== Caenorhabditis elegans V-type proton ATPase subunit B 2 (spe-5) [Q9N5A0] ==

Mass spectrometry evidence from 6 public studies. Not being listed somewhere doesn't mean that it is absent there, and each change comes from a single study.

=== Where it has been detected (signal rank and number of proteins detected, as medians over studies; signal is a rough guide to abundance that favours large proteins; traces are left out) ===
whole body	rank 220 of 5100 (5 studies, 110 to 3300)

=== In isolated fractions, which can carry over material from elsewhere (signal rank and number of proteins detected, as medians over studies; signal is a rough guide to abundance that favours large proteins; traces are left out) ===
whole-animal lysate, insoluble fraction	rank 330 of 2700 (1 study)
whole-animal lysate, soluble fraction	rank 820 of 4000 (1 study)